## Chlorocebus sabaeus UCK2, Uridine-cytidine kinase

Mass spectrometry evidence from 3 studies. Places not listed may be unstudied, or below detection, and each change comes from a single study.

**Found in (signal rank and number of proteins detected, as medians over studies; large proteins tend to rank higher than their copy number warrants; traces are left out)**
• COS-7 cells: rank 1700 of 7900 (1 study)
• Vero E6 cells (Chlorocebus sabaeus with Severe acute respiratory syndrome coronavirus 2): rank 2000 of 3900 (2 studies, 880 to 3000)
• Vero E6 cells: rank 2900 of 6100 (1 study)